# I79_002087, High mobility group protein B1, Cricetulus griseus

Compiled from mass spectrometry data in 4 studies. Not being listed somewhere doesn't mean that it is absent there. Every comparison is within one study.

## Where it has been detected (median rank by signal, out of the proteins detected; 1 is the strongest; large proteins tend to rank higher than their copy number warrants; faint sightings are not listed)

• CHO-K1 cells; #170 of 4400 (3 studies, 120 to 1200)
• CHO-K1GS cells; #1700 of 4700 (1 study)

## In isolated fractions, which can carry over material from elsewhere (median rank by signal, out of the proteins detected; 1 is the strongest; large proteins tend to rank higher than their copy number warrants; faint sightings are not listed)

• CHO cells, subcellular fractions pooled; #340 of 4600 (1 study)